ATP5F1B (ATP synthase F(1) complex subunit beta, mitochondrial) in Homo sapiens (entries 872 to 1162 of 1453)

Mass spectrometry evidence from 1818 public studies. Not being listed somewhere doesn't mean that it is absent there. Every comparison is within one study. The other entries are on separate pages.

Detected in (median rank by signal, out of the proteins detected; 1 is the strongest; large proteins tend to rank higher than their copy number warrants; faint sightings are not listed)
  cartilage — rank 95 of 620 (1 study)
  BT-549 cells — rank 290 of 5900 (4 studies, 78 to 660)
  cervix — rank 82 of 460 (1 study)
  C-33 A cells — rank 150 of 1400 (1 study)
  blood neutrophils — rank 240 of 3500 (10 studies, middle half 160 to 310)
  leukocytes — rank 120 of 880 (1 study)
  spleen — rank 230 of 3200 (1 study)
  metastatic tumor — rank 190 of 2100 (1 study)
  LN-18 cells — rank 200 of 2300 (1 study)
  pancreatic stellate cells — rank 230 of 2600 (2 studies, 48 to 420)
  cultured breast cell line — rank 390 of 6900 (1 study)
  NCI-H1568 cells — rank 400 of 7200 (1 study)
  outer annulus fibrosus — rank 180 of 1500 (1 study)
  lens capsule — rank 130 of 680 (2 studies, 84 to 180)
  sputum — rank 220 of 1800 (3 studies, 180 to 300)
  mural thrombus — rank 220 of 1700 (1 study)
  HFFF2 cells — rank 430 of 6700 (1 study)
  peritoneum — rank 95 of 320 (1 study)
  palmar fascia — rank 68 of 160 (1 study)
  feces (microbial community with Homo sapiens) — rank 73 of 180 (2 studies, 71 to 75)
  embryoid bodies — rank 480 of 7200 (1 study)
  ocular surface — rank 220 of 1600 (1 study)
  lung fibroblasts on scaffold — rank 110 of 390 (1 study)
  buccal epithelial cells — rank 130 of 440 (1 study)
  intestinal organoids — rank 210 of 1200 (2 studies, 40 to 390)
  dermal interstitial fluid — rank 230 of 1300 (1 study)
  red blood cells — rank 140 of 480 (3 studies, 82 to 200)
  PANC-1 and stellate cell co-culture — rank 300 of 2200 (1 study)
  3D intestinal model — rank 210 of 1100 (1 study)
  abdominal aorta — rank 160 of 600 (1 study)
  stool — rank 130 of 370 (1 study)
  3D intestinal model (Homo sapiens with Entamoeba histolytica) — rank 230 of 1200 (1 study)
  lens — rank 210 of 980 (1 study)
  SEM cells — rank 620 of 8100 (1 study)
  tear fluid and conjunctival cells — rank 230 of 1100 (1 study)
  WM989-A6-G3 cells — rank 120 of 280 (1 study)
  sonicate fluid — rank 310 of 1900 (2 studies, 88 to 530)
  saliva (microbial community with Homo sapiens) — rank 240 of 1100 (1 study)
  semen — rank 250 of 1300 (2 studies, 190 to 320)
  bronchoalveolar lavage fluid — rank 410 of 3200 (2 studies, 30 to 800)
  RT-112 cells — rank 380 of 2600 (2 studies, 50 to 710)
  lymph node perfusate — rank 290 of 1500 (1 study)
  TIG-3 cells — rank 640 of 6700 (1 study)
  bile — rank 360 of 2000 (2 studies, 310 to 410)
  stratum corneum — rank 480 of 3500 (1 study)
  mammary epithelial and breast cancer cell lines — rank 540 of 4300 (1 study)
  arterial media — rank 230 of 670 (1 study)
  lymph — rank 160 of 250 (1 study)
  menstrual blood-derived mesenchymal stem cells — rank 360 of 1300 (1 study)
  bone marrow-derived mesenchymal stromal cells — rank 260 of 650 (1 study)
  MCF7-TR cells — rank 370 of 1300 (1 study)
  seminal plasma — rank 290 of 780 (1 study)
  inner annulus fibrosus — rank 340 of 970 (1 study)
  tear fluid — rank 620 of 3000 (5 studies, 340 to 1800)
  blood serum — rank 380 of 980 (2 studies, 340 to 420)
  K029A cells — rank 1000 of 6600 (1 study)
  urine — rank 600 of 2100 (4 studies, 230 to 940)
  saliva — rank 350 of 650 (8 studies, middle half 320 to 390)
  vertebral bone marrow — rank 380 of 760 (1 study)
  feces — rank 340 of 610 (1 study)
  NP/inner annulus fibrosus — rank 460 of 990 (1 study)
  uterine fluid — rank 710 of 2400 (1 study)
  dental plaque (microbial community with Homo sapiens) — rank 730 of 2500 (1 study)
  gingival crevicular fluid — rank 450 of 880 (1 study)
  SNU-475 cells — rank 490 of 1000 (1 study)
  aqueous humor — rank 560 of 1300 (2 studies, 400 to 710)
  surgical drain fluid — rank 650 of 1700 (1 study)
  nasal secretions — rank 670 of 1400 (1 study)
  blood plasma — rank 550 of 930 (3 studies, 210 to 620)
  drain fluid — rank 760 of 1500 (1 study)
  amniotic fluid cells — rank 900 of 1800 (3 studies, 23 to 980)
  follicular fluid — rank 680 of 980 (1 study)
  blood — rank 1500 of 3400 (1 study)
  mammary xenograft tumor (Homo sapiens with Mus musculus) — rank 5100 of 8100 (1 study)

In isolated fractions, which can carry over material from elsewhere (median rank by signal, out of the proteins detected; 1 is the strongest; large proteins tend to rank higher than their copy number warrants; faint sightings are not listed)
  kidney tubulointerstitium, cellular fraction — rank 1 of 2000 (1 study)
  substantia nigra, synaptosomes — rank 1 of 1100 (1 study)
  K562 cells, mitochondria — rank 2 of 3100 (1 study)
  U2OS cells, mitochondrial membranes — rank 3 of 3600 (1 study)
  SH-SY5Y cells, mitochondria — rank 3 of 3000 (1 study)
  umbilical vein endothelial cells, mitochondria — rank 4 of 2900 (1 study)
  HEK293 cells, mitochondria — rank 4 of 2900 (7 studies, 2 to 11)
  HEK293T cells, mitochondria — rank 4 of 2800 (3 studies, 2 to 4)
  HAP1 cells, mitochondria — rank 4 of 2700 (1 study)
  K562 cells, mitochondria insoluble fraction — rank 5 of 2700 (1 study)
  retina, RIPA buffer extract — rank 7 of 4600 (1 study)
  induced pluripotent stem cells, mitochondria-enriched membranes — rank 6 of 3300 (1 study)
  IMR-5 cells, plasma membrane — rank 7 of 4500 (1 study)
  HCT116 cells, mitochondria — rank 4 of 1900 (2 studies, 1 to 8)
  DOK cells, migrasomes — rank 5 of 2300 (1 study)
  fibroblasts, mitochondria-enriched membranes — rank 6 of 3100 (1 study)
  U2OS cells, mitochondria — rank 5 of 2100 (1 study)
  U2OS cells, mitochondria-enriched membranes — rank 7 of 3900 (1 study)
  SK-N-BE(2)-C cells, plasma membrane — rank 9 of 4900 (1 study)
  HepG2 cells, mitochondria — rank 6 of 1700 (1 study)
  MDA-MB-231 cells, membranes — rank 10 of 4300 (1 study)
  glioblastoma cells, mitochondria-associated membranes — rank 14 of 7500 (1 study)
  MIA PaCa-2 cells, membranes — rank 8 of 2300 (1 study)
  retinal pigment epithelium, mitochondria-enriched fraction — rank 11 of 4100 (1 study)
  trophectoderm stem cells, nanovesicles — rank 8 of 2100 (1 study)
  skeletal muscle, mitochondria-enriched fraction — rank 6 of 1100 (1 study)
  SK-N-AS cells, plasma membrane — rank 12 of 4400 (1 study)
  fibroblasts, mitochondria — rank 9 of 2300 (1 study)
  HEK293 cells, soluble fraction — rank 14 of 4300 (1 study)
  liver, low-speed pellet — rank 13 of 3600 (1 study)
  angular gyrus, Sarkosyl-soluble fraction — rank 15 of 4000 (1 study)
  liver, microsomes — rank 15 of 3800 (1 study)
  cerebral cortex, synaptoneurosomes — rank 20 of 5400 (1 study)
  Kelly cells, plasma membrane — rank 16 of 3400 (1 study)
  pancreatic cancer cell lines, nucleus — rank 15 of 2800 (1 study)
  HEK293F cells, microsomes — rank 19 of 3500 (1 study)
  fetal cortex cerebroids, soluble ECM fraction — rank 17 of 2800 (1 study)
  SH-SY5Y cells, plasma membrane — rank 22 of 4600 (1 study)
  MOLM-13 cells, mitochondria — rank 15 of 2100 (1 study)
  retina, lysis buffer extract — rank 23 of 4400 (1 study)
  substantia nigra pars compacta, neuromelanin granules — rank 12 of 1200 (1 study)
  engineered vascular tissue, ECM-enriched extract (guanidine) — rank 31 of 7800 (1 study)
  PC-3 cells, membranes — rank 24 of 4600 (1 study)
  SH-SY5Y cells, extracellular neuromelanin-like granules — rank 16 of 1900 (1 study)
  hippocampus, RIPA buffer extract — rank 24 of 4200 (1 study)
  T47D cells, mitochondria — rank 17 of 2100 (1 study)
  MCF7 cells, nucleus — rank 12 of 980 (1 study)
  umbilical vein endothelial cells, mitochondria (Homo sapiens with Acinetobacter baumannii) — rank 20 of 2600 (1 study)
  adipocytes, mitochondria — rank 18 of 2000 (1 study)
  NLF cells, plasma membrane — rank 27 of 4300 (1 study)
  activated naive B cells, membranes — rank 7 of 290 (1 study)
  brain white matter, myelin — rank 28 of 4600 (1 study)
  HEK293T cells, mitoribosomes — rank 10 of 580 (1 study)
  NGP cells, plasma membrane — rank 31 of 5500 (1 study)
  podocytes, integrin adhesion complexes — rank 7 of 280 (1 study)
  AMO-1 cells, cell surface — rank 23 of 2600 (3 studies, 21 to 85)
  Jurkat cells, nucleus — rank 20 of 1900 (1 study)
  HCT116 cells, membranes — rank 26 of 3100 (2 studies, 7 to 44)
  C-33 A cells, cytoplasm — rank 22 of 2300 (1 study)
  engineered vascular tissue, soluble extract — rank 45 of 8100 (1 study)
  kidney organoids, extracellular matrix — rank 30 of 3500 (1 study)
  HCT116 cells, cytoplasm — rank 27 of 2700 (1 study)
  angular gyrus, sarkosyl-insoluble fraction — rank 45 of 7500 (1 study)
  MCF-12F cells, mitochondria — rank 24 of 2100 (1 study)
  endothelial cells, insoluble aggregate fraction — rank 5 of 90 (1 study)
  NCCIT cells, membranes — rank 31 of 3400 (1 study)
  iPSC-derived motor neurons, synaptosomes — rank 31 of 3300 (1 study)
  cerebral cortex, synaptosomes — rank 16 of 840 (1 study)
  RS4;11 cells, cell surface — rank 29 of 2600 (1 study)
  MCF7 cells, membrane and organelle fraction — rank 24 of 1800 (1 study)
  substantia nigra, neuromelanin granules — rank 24 of 1800 (1 study)
  stomach, ultrafiltrate below 10 kDa — rank 24 of 1700 (1 study)
  spinal cord, synaptoneurosomes — rank 44 of 5500 (1 study)
  IMR-90 cells, soluble fraction — rank 51 of 7100 (1 study)
  LAPC-4 cells, extracellular vesicles — rank 47 of 5600 (1 study)
  skin, amyloid fibril extract — rank 27 of 1900 (1 study)
  HEK293T cells, lysosomes — rank 33 of 2700 (1 study)
  gastric mucus, mucus — rank 20 of 970 (1 study)
  BEAS-2B cells, cytoplasm — rank 40 of 3800 (1 study)
  SiHa cells, cytoplasm — rank 30 of 2200 (1 study)
  IMR-90 cells, lysosomes — rank 24 of 1300 (1 study)
  K562 cells, lysosomes — rank 41 of 3700 (1 study)
  cerebral cortex, microvessels — rank 53 of 6100 (1 study)
  neuroblastoma xenograft, plasma membrane — rank 46 of 4300 (1 study)
  T24 cells, extracellular matrix — rank 21 of 880 (1 study)
  MRC-5 cells, extracellular vesicles — rank 21 of 830 (1 study)
  16HBE14o- cells, microvesicles — rank 46 of 3800 (1 study)
  cerebral cortex, insoluble fraction — rank 26 of 1200 (1 study)
  HAP1 cells, nucleus — rank 37 of 2400 (1 study)
  NB-EBC1 cells, plasma membrane — rank 55 of 5000 (1 study)
  RPMI 8226 cells, cell surface — rank 43 of 2900 (2 studies, 28 to 58)
  iPSC-derived cortical neurons, insoluble fraction — rank 46 of 3200 (1 study)
  L363 cells, cell surface — rank 44 of 3000 (1 study)
  MDA-MB-231 cells, mitochondria — rank 37 of 2100 (1 study)
  omentum, extracellular matrix — rank 22 of 730 (1 study)
  fibroblasts, organelles (Homo sapiens with Murine respirovirus) — rank 68 of 6700 (1 study)
  fibroblasts, organelles — rank 68 of 6700 (1 study)
  H9 embryonic stem cells, acid extractome — rank 9 of 110 (1 study)
  KE-37 cells, centrosomes — rank 47 of 3000 (1 study)
  fetal cortex cerebroids, cellular CHAPS-soluble fraction — rank 45 of 2700 (1 study)
  HEK293 cells, exported nanoparticle-condensate complexes — rank 45 of 2500 (1 study)
  K562 cells, mitochondria soluble fraction — rank 42 of 2200 (1 study)
  dermal fibroblasts, extracellular matrix — rank 34 of 1400 (1 study)
  HT-1197 cells, amyloid fraction — rank 35 of 1500 (1 study)
  stomach, ultrafiltrate fraction (<10 kDa) — rank 19 of 410 (1 study)
  EBV B lymphoblastoid cells, cell surface — rank 50 of 2700 (1 study)
  KBM-7 cells, chromatin — rank 55 of 3200 (1 study)
  HCT116 cells, nucleus — rank 55 of 3100 (4 studies, 9 to 320)
  foreskin fibroblasts, cytoplasm — rank 76 of 5900 (1 study)
  kidney tubulointerstitium, extracellular matrix-enriched fraction — rank 40 of 1500 (1 study)
  HEK293 cells, nucleoplasm — rank 64 of 3700 (2 studies, 23 to 100)
  HIPEC cells, extracellular vesicles — rank 50 of 2200 (1 study)
  SHEP21N cells, membranes — rank 61 of 3200 (1 study)
  virions (Human betaherpesvirus 5 with Homo sapiens) — rank 52 of 2300 (2 studies, 35 to 68)
  rhabdomyosarcoma cells, membranes — rank 72 of 4500 (1 study)
  BLaER1 cells, chromatin — rank 75 of 4800 (1 study)
  pancreatic cancer cell lines, cell surface — rank 65 of 3600 (1 study)
  white matter, extracellular vesicles — rank 66 of 3500 (1 study)
  brain, extracellular matrix — rank 40 of 1200 (1 study)
  myeloma plasma cells, cell surface — rank 52 of 2000 (1 study)
  fibroblasts, nucleus — rank 95 of 6600 (1 study)
  spinal cord, insoluble fraction — rank 31 of 690 (1 study)
  NBL-S cells, plasma membrane — rank 85 of 4800 (1 study)
  frontal cortex, aggregate-depleted supernatant — rank 48 of 1500 (1 study)
  fibroblasts, nucleus (Homo sapiens with Murine respirovirus) — rank 100 of 6600 (1 study)
  MDS-L cells, nucleus — rank 64 of 2400 (1 study)
  vascular smooth muscle cells, extracellular matrix — rank 29 of 480 (1 study)
  skin fibroblasts, extracellular vesicles — rank 31 of 520 (1 study)
  HPDE6-C7 cells, cell-derived extracellular matrix — rank 33 of 570 (1 study)
  iPSC-derived cardiac fibroblast matrix, decellularized extracellular matrix — rank 100 of 5700 (1 study)
  RPE1 cells, chromatin — rank 98 of 4600 (1 study)
  melanoma cells, 40S ribosomal subunits — rank 31 of 460 (1 study)
  HEK293T cells, FUS droplets — rank 73 of 2400 (1 study)
  liver, RIPA-soluble fraction — rank 72 of 2200 (1 study)
  lung, soluble fraction — rank 74 of 2300 (1 study)
  liver, RIPA-insoluble fraction — rank 62 of 1600 (1 study)
  HEK293T cells, gel filtration complex fractions — rank 62 of 1500 (1 study)
  Huh7 cells, cytoplasm — rank 120 of 5700 (1 study)
  left ventricle, extracellular matrix — rank 22 of 190 (1 study)
  caudate nucleus, extracellular vesicles — rank 48 of 840 (1 study)
  skin, cellular extract — rank 64 of 1500 (1 study)
  LNCaP cells, extracellular vesicles — rank 100 of 3800 (1 study)
  HEK293 cells, nucleus — rank 59 of 1200 (1 study)
  metastatic melanoma tissue, extracellular vesicles — rank 130 of 6000 (1 study)
  P493-6 cells, membranes — rank 89 of 2700 (1 study)
  IMR-90 cells, insoluble fraction — rank 150 of 7300 (1 study)
  trophectoderm stem cells, cell surface — rank 56 of 1000 (1 study)
  prefrontal cortex, extracellular vesicles — rank 51 of 820 (1 study)
  MIHA cells, extracellular vesicles — rank 76 of 1800 (1 study)
  Man-13 embryonic stem cells, culture medium — rank 89 of 2300 (1 study)
  ARH-77 cells, cell surface — rank 93 of 2500 (1 study)
  BJ fibroblasts, protein aggregates — rank 72 of 1500 (1 study)
  apoptotic bodies, extracellular vesicles — rank 89 of 2200 (1 study)
  HEK293T cells, polyG inclusions — rank 43 of 520 (1 study)
  3D airway model, culture medium — rank 15 of 61 (1 study)
  H1299 cells, nuclear inclusions — rank 110 of 3300 (1 study)
  fetal cortex cerebroids, insoluble extracellular matrix fraction — rank 110 of 2500 (1 study)
  brain, total lysate — rank 71 of 1100 (1 study)
  U2OS cells, nucleus — rank 120 of 3100 (1 study)
  bone marrow, extracellular vesicles — rank 67 of 950 (1 study)
  parietal cortex, extracellular matrix — rank 53 of 590 (1 study)
  BEL-1 cells, cell surface — rank 110 of 2300 (1 study)
  N/TERT keratinocytes, culture medium — rank 60 of 740 (1 study)
  HEK293 cells, polysome fractions 9-10 — rank 120 of 2900 (1 study)
  MIA PaCa-2 cells, soluble fraction — rank 99 of 2000 (1 study)
  H69AR cells, membranes — rank 64 of 830 (1 study)
  U2OS cells, microtubule-enriched residue — rank 120 of 2800 (1 study)
  platelets, extracellular vesicles — rank 64 of 810 (1 study)
  KG-1a cells, SMA-resistant membranes — rank 120 of 2700 (1 study)
  Jurkat cells, SMA-resistant membranes — rank 87 of 1500 (1 study)
  KOPN-8 cells, cell surface — rank 110 of 2100 (1 study)
  OMM2.5 cells, extracellular vesicles — rank 93 of 1600 (1 study)
  HIPEC cells, extracellular vesicles (Homo sapiens with Human betaherpesvirus 5) — rank 110 of 2300 (1 study)
  Caco-2 cells, culture medium — rank 100 of 2000 (1 study)
  prefrontal cortex, large extracellular vesicles — rank 77 of 1100 (1 study)
  16HBE14o- cells, microvesicles (Homo sapiens with Mycobacteroides abscessus) — rank 160 of 4500 (1 study)
  glomerulus, extracellular matrix-enriched fraction — rank 78 of 1100 (1 study)
  Ewing sarcoma xenograft tumors, plasma membrane (Homo sapiens with Mus musculus) — rank 100 of 1800 (1 study)
  activated naive B cells, nucleus — rank 24 of 86 (1 study)
  HUVEC, extracellular matrix deposit — rank 110 of 1700 (1 study)
  PC-3 cells, extracellular vesicles — rank 160 of 3600 (1 study)
  UM-UC-3 cells, extracellular matrix — rank 68 of 650 (1 study)
  KU812 cells, RNA-binding proteome — rank 100 of 1400 (1 study)
  SU-DHL-5 cells, chromatin — rank 160 of 3400 (1 study)
  BV-173 cells, cell surface — rank 140 of 2500 (1 study)
  primary NK cells, extracellular vesicles — rank 120 of 1700 (1 study)
  SUP-B15 cells, cell surface — rank 140 of 2300 (1 study)
  BEAS-2B cells, nucleus — rank 180 of 3600 (1 study)
  activated naive B cells, organelles — rank 65 of 470 (1 study)
  dermis, guanidine-extractable matrix — rank 35 of 140 (1 study)
  hippocampus, lysis buffer extract — rank 200 of 4300 (1 study)
  MM.1S cells, cell surface — rank 160 of 2900 (1 study)
  aortic valve, core matrisome extract — rank 83 of 740 (1 study)
  HEK293 cells, extracellular vesicles — rank 85 of 770 (1 study)
  Caco-2 cells, membranes — rank 160 of 2600 (1 study)
  HEK293 cells, chromatin — rank 210 of 4500 (1 study)
  frontal cortex, extracellular matrix — rank 93 of 900 (1 study)
  K562 cells, NP-40-soluble fraction — rank 230 of 5400 (1 study)
  HD-MB03 cells, nucleus — rank 150 of 2200 (1 study)
  DiFi cells, extracellular nanoparticles — rank 120 of 1300 (1 study)
  aorta, anion exchange late peak — rank 110 of 1200 (1 study)
  frontal cortex, high-speed pellet — rank 110 of 1100 (1 study)
  hippocampus, extracellular matrix — rank 72 of 500 (1 study)
  dermis, salt-extractable matrix — rank 82 of 640 (1 study)
  cerebellum, extracellular matrix — rank 65 of 390 (1 study)
  virions (Zaire ebolavirus with Homo sapiens) — rank 190 of 3300 (1 study)
  blood plasma, extracellular vesicles — rank 130 of 1500 (5 studies, 56 to 160)
  trophectoderm stem cells, extracellular vesicles — rank 170 of 2300 (1 study)
  3D bone model, culture medium — rank 170 of 2300 (1 study)
  adipose-derived mesenchymal stromal cells, culture medium — rank 230 of 3700 (2 studies, 210 to 250)
  aortic valve, extracellular vesicles — rank 110 of 900 (1 study)
  amniotic epithelial cells, culture medium — rank 110 of 890 (1 study)
  brain tumor, extracellular matrix — rank 70 of 340 (1 study)
  PLB-985 cells, extracellular vesicles (Homo sapiens with Aspergillus fumigatus) — rank 150 of 1500 (1 study)
  brain microvessels, microvessels — rank 150 of 1600 (1 study)
  cingulate gyrus, sarkosyl-insoluble fraction — rank 130 of 1100 (1 study)
  amniotic mesenchymal stem cells, culture medium — rank 120 of 970 (1 study)